# Ubiquitin-conjugating enzyme E2 28 (UBC28), Arabidopsis thaliana

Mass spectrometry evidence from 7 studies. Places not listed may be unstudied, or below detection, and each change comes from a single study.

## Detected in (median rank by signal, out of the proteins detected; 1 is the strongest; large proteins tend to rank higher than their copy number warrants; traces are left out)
- seedling	no. 890 of 5100 (6 studies, 360 to 2800)

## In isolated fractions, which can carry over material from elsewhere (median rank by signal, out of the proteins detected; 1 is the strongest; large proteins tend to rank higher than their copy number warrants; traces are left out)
- seed, monosomes	no. 520 of 6300 (1 study)
- seed, polysomes	no. 920 of 6400 (1 study)